CHLRE_12g555950v5, Uncharacterized protein in Chlamydomonas reinhardtii

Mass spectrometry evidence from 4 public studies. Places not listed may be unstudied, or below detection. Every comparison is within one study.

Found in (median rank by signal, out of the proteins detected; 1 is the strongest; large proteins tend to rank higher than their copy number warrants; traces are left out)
cultured cells; rank 5300 of 8300 (2 studies, 3500 to 7100)

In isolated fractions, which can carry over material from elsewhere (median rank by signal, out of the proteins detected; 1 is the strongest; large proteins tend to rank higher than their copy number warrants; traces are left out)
cultured cells, cilia; rank 120 of 820 (1 study)
cilia; rank 290 of 1100 (1 study)